**ILL9, IAA-amino acid hydrolase ILR1-like 9 in Oryza sativa [Q8H3C7]**

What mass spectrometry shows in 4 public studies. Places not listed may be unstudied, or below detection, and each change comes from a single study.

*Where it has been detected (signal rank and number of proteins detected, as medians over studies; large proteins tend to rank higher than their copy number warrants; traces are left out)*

  seed [#1300 of 6000 (1 study)]
  anther [#1300 of 2000 (1 study)]
  leaf [#4000 of 7500 (3 studies, 3400 to 4800)]

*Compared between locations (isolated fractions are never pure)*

  Oryza sativa | seed vs leaf | 4-fold higher (n=3)